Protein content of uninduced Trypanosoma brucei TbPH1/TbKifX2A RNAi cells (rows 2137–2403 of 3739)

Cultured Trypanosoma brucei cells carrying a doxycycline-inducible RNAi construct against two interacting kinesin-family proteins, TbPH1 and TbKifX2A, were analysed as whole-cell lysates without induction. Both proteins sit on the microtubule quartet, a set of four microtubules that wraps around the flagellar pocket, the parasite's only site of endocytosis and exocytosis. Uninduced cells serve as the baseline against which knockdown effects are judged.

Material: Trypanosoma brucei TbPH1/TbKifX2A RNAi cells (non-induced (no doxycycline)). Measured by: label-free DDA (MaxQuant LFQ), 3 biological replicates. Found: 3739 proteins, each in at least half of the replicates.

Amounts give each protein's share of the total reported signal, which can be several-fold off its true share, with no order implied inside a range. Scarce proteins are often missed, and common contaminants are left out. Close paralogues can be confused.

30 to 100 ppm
Gene name,Protein
CFAP44,Cilia- and flagella-associated protein 44
PIFTC3,Intraflagellar transport protein 56 homolog
TAX-1,Protein TAX-1
Tb11.02.5390b,"mRNA processing protein, putative"
Tb11.v5.0154,"WD domain, G-beta repeat, putative"
Tb11.v5.0422,"SET domain containing protein, putative"
Tb927.1.1220,RWD domain-containing protein
Tb927.1.1620,"ATP-dependent DEAD/H RNA helicase, putative"
Tb927.1.1710,"transmembrane protein, conserved"
Tb927.1.2120,Calpain-like protein CALP1.3
Tb927.1.3300,"Myotubularin-related protein, putative"
Tb927.1.4490,"acetyltransferase, putative"
Tb927.1.880,"Midasin, putative"
Tb927.1.990,Enkuring domain-containig protein
Tb927.10.10000,"hypothetical protein, conserved"
Tb927.10.10290,"hypothetical protein, conserved"
Tb927.10.11250,Coiled-coil domain-containing protein 40 homolog
Tb927.10.11380,"hypothetical protein, conserved"
Tb927.10.11590,"nicotinate phosphoribosyltransferase, putative"
Tb927.10.11890,"hypothetical protein, conserved"
Tb927.10.13290,ethanolamine phosphotransferase (EPT)
Tb927.10.13850,"ATP12 chaperone protein, putative"
Tb927.10.14320,Flagellum attachment zone protein 9
Tb927.10.14520,Basal body protein
Tb927.10.15360,"hypothetical protein, conserved"
Tb927.10.15640,"WD domain, G-beta repeat, putative"
Tb927.10.15790,"cytochrome c oxidase assembly protein COX19, putative"
Tb927.10.1730,"Polyadenylation mediator complex protein PAMC3, putative"
Tb927.10.1860,"hypothetical protein, conserved"
Tb927.10.1890,"cysteine peptidase, Clan CA, family C2, putative"
Tb927.10.1980,"hypothetical protein, conserved"
Tb927.10.2060,"hypothetical protein, conserved"
Tb927.10.2310,"hypothetical protein, conserved"
Tb927.10.2320,Nucleoporin NUP41
Tb927.10.2780,DNA-directed RNA polymerase III subunit C1
Tb927.10.2930,"hypothetical protein, conserved"
Tb927.10.2940,"Soluble NSF attachment protein, SNAP, putative"
Tb927.10.3250,"Mitochondrial SSU ribosomal protein, putative"
Tb927.10.3900,"CAMK/CAMKL family protein kinase, putative"
Tb927.10.3950,"hypothetical protein, conserved"
Tb927.10.4060,"Ankyrin repeats (3 copies), putative"
Tb927.10.4990,cdc2-related kinase 3
Tb927.10.5000,"hypothetical protein, conserved"
Tb927.10.5040,"chaperone protein DnaJ, putative"
Tb927.10.5200,"hypothetical protein, conserved"
Tb927.10.5400,"hypothetical protein, conserved"
Tb927.10.6010,"Cohesin subunit SCC3, putative"
Tb927.10.6330,kinetoplastid kinetochore protein 1
Tb927.10.6360,FAZ-tip-localizing protein required for cytokinesis
Tb927.10.6490,"KIAA1430 homologue, putative"
Tb927.10.6840,"hypothetical protein, conserved"
Tb927.10.7210,Flagellum attachment zone protein 17
Tb927.10.7420,"bromodomain factor 2 protein, putative"
Tb927.10.7550,"hypothetical protein, conserved"
Tb927.10.7880,"Sperm tail/Sperm tail C-terminal domain containing protein, putative"
Tb927.10.8660,"Fis1 C-terminal tetratricopeptide repeat, putative"
Tb927.10.8790,"OTU-like cysteine protease, putative"
Tb927.10.8880,RNA interference factor 4
Tb927.10.8890,"kinetoplast DNA-associated protein, putative"
Tb927.10.8920,"ras-like small GTPase, putative"
Tb927.10.9140,"FAD dependent oxidoreductase, putative"
Tb927.10.920,"Ribosomal protein L1p/L10e family, putative"
Tb927.10.9200,"Nuclease-related domain containing protein, putative"
Tb927.10.9260,"hypothetical protein, conserved"
Tb927.10.9360,"L-2-hydroxyglutarate dehydrogenase, mitochondrial, putative"
Tb927.10.9410,Selenophosphate synthetase 2
Tb927.10.9870,Component of motile flagella 12
Tb927.10.9970,"hypothetical protein, conserved"
Tb927.11.10090,"hypothetical protein, conserved"
Tb927.11.10200,"hypothetical protein, conserved"
Tb927.11.10220,"hypothetical protein, conserved"
Tb927.11.10420,"DNA-directed RNA polymerase I subunit, putative"
Tb927.11.10430,"hypothetical protein, conserved"
Tb927.11.1050,"ribosome production factor 1, putative"
Tb927.11.10570,"LSU ribosomal protein, mitochondrial, putative"
Tb927.11.10690,"hypothetical protein, conserved"
Tb927.11.11570,"Translation initiation factor eIF-2B subunit epsilon, putative"
Tb927.11.11660,conserved protein
Tb927.11.12190,"FHA domain containing protein, putative"
Tb927.11.12480,Kinetochore interacting phosphatase 7
Tb927.11.1250,"Mitochondrial SSU ribosomal protein, putative"
Tb927.11.1300,"UBA/TS-N domain containing protein, putative"
Tb927.11.13520,"hypothetical protein, conserved"
Tb927.11.13920,"kinesin-II 85 Kd subunit, putative"
Tb927.11.13930,"U3 small nucleolar ribonucleoprotein protein IMP3, putative"
Tb927.11.13970,"Pab1p-dependent poly(A) ribonuclease subunit, putative"
Tb927.11.14165,hypothetical protein
Tb927.11.14560,"Cleavage and polyadenylation specificity factor CPSF160, putative"
Tb927.11.14910,"protein phosphatase 2C, putative"
Tb927.11.14970,"hypothetical protein, conserved"
Tb927.11.16220,"Cytochrome b-c1 complex subunit, putative"
Tb927.11.16670,"hypothetical protein, conserved"
Tb927.11.200,"DNA-directed RNA polymerase I subunit, putative"
Tb927.11.2110,"Snf7, putative"
Tb927.11.2420,"Tubulin-tyrosine ligase family, putative"
Tb927.11.2790,"Cilia- and flagella-associated protein 91, putative"
Tb927.11.2910,"phosphoglycerate mutase, putative"
Tb927.11.3290,Tripartite attachment complex protein 166
Tb927.11.3550,"XPA-interacting protein, putative"
Tb927.11.3580,"Thiamin pyrophosphokinase, vitamin B1 binding domain containing protein, putative"
Tb927.11.3910,"hypothetical protein, conserved"
Tb927.11.4330,"hypothetical protein, conserved"
Tb927.11.4550,"Domain of unknown function (DUF4200), putative"
Tb927.11.4650,Mitochondrial ribosomal protein L52
Tb927.11.4800,"clathrin coat assembly protein, putative"
Tb927.11.4950,"hypothetical protein, conserved"
Tb927.11.5020,"hypothetical protein, conserved"
Tb927.11.5030,"hypothetical protein, conserved"
Tb927.11.570,"DnaJ domain containing protein, putative"
Tb927.11.6010,"conserved protein, unknown function"
Tb927.11.6070,"hypothetical protein, conserved"
Tb927.11.610,"hypothetical protein, conserved"
Tb927.11.6150,"60Kd inner membrane protein, putative"
Tb927.11.6360,"60S ribosomal protein L24, putative"
Tb927.11.6430,"hypothetical protein, conserved"
Tb927.11.6570,"Nodulin-like, putative"
Tb927.11.6660,"Tex-like protein N-terminal domain/Helix-hairpin-helix motif containing protein, putative"
Tb927.11.6780,"regulator of chromatin condensation, putative"
Tb927.11.7290,"pantothenate kinase subunit, putative"
Tb927.11.7650,Uncharacterized protein
Tb927.11.7940,"calmodulin, putative"
Tb927.11.8310,"class I transcription factor A, subunit 4"
Tb927.11.870,mitochondrial ribosomal protein l23
Tb927.11.8800,"hypothetical protein, conserved"
Tb927.11.9210,"NOL1/NOP2/sun family, putative"
Tb927.11.9550,"replication factor C, subunit 4, putative"
Tb927.11.9570,"hypothetical protein, conserved"
Tb927.11.9780,Nucleoporin NUP119
Tb927.2.2200,"hypothetical protein, conserved"
Tb927.2.2450,"ribosomal RNA methyltransferase, putative"
Tb927.2.2670,histone H4 variant
Tb927.2.4520,"hypothetical protein, conserved"
Tb927.2.4530,"hypothetical protein, conserved"
Tb927.2.4890,mitochondrial ribosomal protein l11
Tb927.2.4980,"EMG1/NEP1 methyltransferase, putative"
Tb927.2.5270,"dynein heavy chain, putative"
Tb927.2.5810,"Holliday-junction resolvase-like of SPT6/SH2 domain containing protein, putative"
Tb927.3.1210,protein transport protein Sec24
Tb927.3.1240,"Serine/threonine-protein phosphatase 2A, putative"
Tb927.3.1260,"hypothetical protein, conserved"
Tb927.3.1290,"cullin 4B, putative"
Tb927.3.1670,"Cilia- and flagella-associated protein 251, putative"
Tb927.3.2190,Capping enzyme RNA triphosphatase 1
Tb927.3.2300,"DNL zinc finger, putative"
Tb927.3.2680,"Ubiquitin-like domain containing protein, putative"
Tb927.3.3280,"vacuolar protein sorting-associated protein 4, putative"
Tb927.3.4030,"hypothetical protein, conserved"
Tb927.3.5070,"hypothetical protein, conserved"
Tb927.3.5400,"serine/threonine protein kinase RIO1, putative"
Tb927.3.5470,"hypothetical protein, conserved"
Tb927.3.5540,"dynein intermediate chain WDRD34, putative"
Tb927.4.1040,"hypothetical protein, conserved"
Tb927.4.1380,"D-Tyr-tRNA(Tyr) deacylase, putative"
Tb927.4.1630,ribosomal RNA processing protein 6
Tb927.4.2340,"hypothetical protein, conserved"
Tb927.4.2700,"Hydroxymethylglutaryl-CoA lyase, mitochondrial, putative"
Tb927.4.2750,"hypothetical protein, conserved"
Tb927.4.2880,Nucleoporin NUP225
Tb927.4.3140,Ribosome maturation protein SDO1
Tb927.4.400,Double RNA binding domain protein 7
Tb927.4.4360,"monoglyceride lipase, putative"
Tb927.4.4670,"MYND finger, putative"
Tb927.4.840,"Histidine kinase-, DNA gyrase B-, and HSP90-like ATPase, putative"
Tb927.5.1510,"Mitochondrial SSU ribosomal protein, putative"
Tb927.5.2290,"U5 small nuclear ribonucleoprotein 200 kDa helicase, putative"
Tb927.5.2520,"TPR repeat, putative"
Tb927.5.2770,"SET domain containing protein, putative"
Tb927.5.3430,"ubiquitin-activating enzyme E1, putative"
Tb927.5.3980,mitochondrial ribosomal protein L15
Tb927.5.4080,"hypothetical protein, conserved"
Tb927.5.4120,"LSU ribosomal protein, mitochondrial, putative"
Tb927.5.570,
Tb927.5.840,Nucleolar protein 111
Tb927.6.1200,"Polyadenylation mediator complex protein PAMC2, putative"
Tb927.6.1280,"translation initiation factor EIF-2b alpha subunit, putative"
Tb927.6.1400,"cyclophilin-type peptidyl-prolyl cis-trans isomerase, putative"
Tb927.6.1610,"ribosomal RNA adenine dimethylase family protein, conserved"
Tb927.6.1800,"protein phosphatase 2C, putative"
Tb927.6.1810,"Alpha/beta hydrolase family, putative"
Tb927.6.2220,"hypothetical protein, conserved"
Tb927.6.2460,"ubiquitin fusion degradation protein 2, putative"
Tb927.6.2560,"hypothetical protein, conserved"
Tb927.6.2690,"ubiquitin carboxyl-terminal hydrolase, putative"
Tb927.6.3500,"endosomal trafficking protein RME-8, putative"
Tb927.6.4350,"ribosomal RNA assembly protein, putative"
Tb927.6.4390,"kinesin, putative"
Tb927.6.4560,"Mitochondrial SSU ribosomal protein, putative"
Tb927.6.4760,"T-complex protein 11, putative"
Tb927.6.4960,Zinc finger CCCH domain-containing protein 47
Tb927.7.1200,"Protein of unknown function (DUF525), putative"
Tb927.7.1330,"hypothetical protein, conserved"
Tb927.7.1430,"leucine-rich repeat protein (LRRP), putative"
Tb927.7.2380,"hypothetical protein, conserved"
Tb927.7.2390,Tripartite attachment complex protein 102
Tb927.7.2540,"ubiquitin-protein ligase, putative"
Tb927.7.2740,"hypothetical protein, conserved"
Tb927.7.3030,"hypothetical protein, conserved"
Tb927.7.3170,"Beta-lactamase superfamily domain containing protein, putative"
Tb927.7.4000,"glutathione synthetase, putative"
Tb927.7.4030,"hypothetical protein, conserved"
Tb927.7.4100,"Domain of unknown function (DUF4201), putative"
Tb927.7.4450,SUMO-interacting motif-containing protein
Tb927.7.4670,ribosomal RNA processing protein 4
Tb927.7.4710,Mitochondrial ribosomal protein L46
Tb927.7.5050,"hypothetical protein, conserved"
Tb927.7.5110,"hypothetical protein, conserved"
Tb927.7.540,"chaperone protein DnaJ, putative"
Tb927.7.5770,Nuclear Dbf2-related kinase
Tb927.7.5920,"mercaptopyruvate sulfurtransferase, putative"
Tb927.7.6200,"chaperone protein DnaJ, putative"
Tb927.7.6290,"kinesin, putative"
Tb927.7.6340,"hypothetical protein, conserved"
Tb927.7.6980,"Mono-functional DNA-alkylating methyl methanesulfonate N-term/CPSF A subunit region, putative"
Tb927.7.7010,"LSU ribosomal protein, mitochondrial, putative"
Tb927.7.7330,"NADH dehydrogenase (ubiquinone) 1 alpha subcomplex subunit, putative"
Tb927.8.1250,"Sel1 repeat, putative"
Tb927.8.1370,"hypothetical protein, conserved"
Tb927.8.1490,"Protein of unknown function (DUF1674), putative"
Tb927.8.1560,"hypothetical protein, conserved"
Tb927.8.3550,"mitogen-activated protein kinase 3, putative"
Tb927.8.3950,"hypothetical protein, conserved"
Tb927.8.4890,"endoplasmic reticulum oxidoreductin, putative"
Tb927.8.4930,"hypothetical protein, conserved"
Tb927.8.5230,"peptidyl-prolyl cis-trans isomerase, putative"
Tb927.8.5830,"SMP-30/Gluconolaconase/LRE-like region, putative"
Tb927.8.5860,mitochondrial ribosomal protein L17
Tb927.8.5990,"NLE (NUC135) domain/WD domain, G-beta repeat, putative"
Tb927.8.6230,"hypothetical protein, conserved"
Tb927.8.6330,"WD domain, G-beta repeat/PFU (PLAA family ubiquitin binding), putative"
Tb927.8.6970,"3-methylcrotonyl-CoA carboxylase alpha subunit, putative"
Tb927.8.7010,"chaperone protein DnaJ, putative"
Tb927.8.7230,"hypothetical protein, conserved"
Tb927.8.7260,"kinetoplast-associated protein, putative"
Tb927.8.8120,"hypothetical protein, conserved"
Tb927.9.11510,"hypothetical protein, conserved"
Tb927.9.11770,"Fusaric acid resistance protein-like, putative"
Tb927.9.11880,"Mitochondrial SSU ribosomal protein, putative"
Tb927.9.12090,"Putative death-receptor fusion protein (DUF2428), putative"
Tb927.9.12480,"dynein light chain type 1, putative"
Tb927.9.12500,Present in the outer mitochondrial membrane proteome 7
Tb927.9.12780,"Leucine carboxyl methyltransferase/Cupin-like domain containing protein, putative"
Tb927.9.12890,"hypothetical protein, conserved"
Tb927.9.12990,"hypothetical protein, conserved"
Tb927.9.13440,Flagellar Member 5
Tb927.9.14070,"short-chain dehydrogenase, putative"
Tb927.9.14080,"vesicle-associated membrane protein, putative"
Tb927.9.1440,"Paraquat-inducible protein A, putative"
Tb927.9.15050,nexin-dynein regulatory complex 4
Tb927.9.1560,"DnaJ domain containing protein, putative"
Tb927.9.1710,"hypothetical protein, conserved"
Tb927.9.1880,"WD domain, G-beta repeat, putative"
Tb927.9.2110,"hypothetical protein, conserved"
Tb927.9.2160,"hypothetical protein, conserved"
Tb927.9.2580,"deoxyhypusine hydroxylase, putative"
Tb927.9.2670,Engulfment and cell motility domain-containing protein
Tb927.9.3370,thioredoxin
Tb927.9.4390,DNA-damage inducible protein DDI1-like protein
Tb927.9.6430,"Rab geranylgeranyl transferase component A, putative"
Tb927.9.6450,"peroxisomal membrane protein (Pex16), putative"
Tb927.9.6460,"hypothetical protein, conserved"
Tb927.9.6510,"Mitochondrial SSU ribosomal protein, putative"
Tb927.9.6620,"hypothetical protein, conserved"
Tb927.9.7180,"adenosine monophosphate deaminase, putative"
Tb927.9.8190,"hypothetical protein, conserved"
Tb927.9.8350,Flagellum attachment zone protein 27
Tb927.9.8810,"hypothetical protein, conserved"
Tb927.9.9420,"hypothetical protein, conserved"